== hemD (Uroporphyrinogen-III synthase) in Bacillus subtilis ==

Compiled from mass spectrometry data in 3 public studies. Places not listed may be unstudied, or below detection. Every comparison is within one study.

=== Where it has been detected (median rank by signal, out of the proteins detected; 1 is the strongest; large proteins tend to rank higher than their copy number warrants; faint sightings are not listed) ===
  spores | rank 680 of 1300 (1 study)
  pellicle biofilm | rank 1700 of 2500 (1 study)

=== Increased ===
  moderate high-pressure superdormant spores vs initial dormant spores, in spores of Bacillus subtilis strain PS533: 2.2-fold (n=4)

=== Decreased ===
  60 min at 54 °C vs before heat shock, wild type, in Bacillus subtilis cultures grown in LB medium at 37 °C: 3.2-fold (n=3)
  20 h vs 8 h of biofilm growth, in pellicle biofilm of Bacillus subtilis NCIB 3610: 1.5-fold (n=3)